**ACLY ATP-citrate synthase in Gallus gallus**

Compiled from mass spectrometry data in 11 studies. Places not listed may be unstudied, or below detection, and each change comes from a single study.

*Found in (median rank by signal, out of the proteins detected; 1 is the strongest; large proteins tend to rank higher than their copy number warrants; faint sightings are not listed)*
  DT40 cells  no. 72 of 5100 (2 studies, 70 to 73)
  bursa of Fabricius (Gallus gallus with Reticuloendotheliosis virus)  no. 86 of 5600 (1 study)
  embryonic fibroblasts  no. 72 of 2300 (1 study)
  liver  no. 90 of 3300 (2 studies, 79 to 100)
  chondrogenic micromass culture  no. 230 of 5900 (1 study)
  midbrain  no. 340 of 5800 (1 study)
  brain  no. 610 of 6300 (1 study)
  skeletal muscle  no. 280 of 1000 (1 study)
  blood plasma  no. 450 of 660 (1 study)

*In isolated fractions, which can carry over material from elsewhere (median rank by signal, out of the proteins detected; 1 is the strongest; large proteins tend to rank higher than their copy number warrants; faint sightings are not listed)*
  DT40 cells, chromatin  no. 230 of 4200 (1 study)

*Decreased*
  resilient vs susceptible birds, 48 h after H7N1 HPAIV infection [blood plasma of Ross 308 broiler chickens]: quantified only in susceptible 48 h (n=2)
  day 15 vs day 1 of chondrogenic culture [chondrogenic micromass cultures from chicken embryonic limb bud chondroprogenitor cells]: 1.9× (n=3)
  day 6 vs day 1 of chondrogenic culture [chondrogenic micromass cultures from chicken embryonic limb bud chondroprogenitor cells]: 1.5× (n=3)

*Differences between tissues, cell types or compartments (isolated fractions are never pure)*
  migrasomes (collagen) vs cell body [Gallus gallus embryo cells]: 1.8× lower (n=3)
  migrasomes (trypsin) vs cell body [Gallus gallus embryo cells]: 1.8× lower (n=2)